Title: Oryza sativa RanBPM-like (OJ1008_F08.16) [A0A0P0VKE1]

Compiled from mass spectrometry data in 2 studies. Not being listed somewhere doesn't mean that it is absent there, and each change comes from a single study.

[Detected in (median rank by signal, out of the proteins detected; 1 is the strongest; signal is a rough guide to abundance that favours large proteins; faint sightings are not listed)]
  seed | rank 2900 of 6000 (1 study)
  seedling | rank 2900 of 4200 (1 study)
  leaf | rank 4200 of 7800 (1 study)

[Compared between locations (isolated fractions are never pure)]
  seed vs leaf [Oryza sativa]: 1.6× higher (n=3)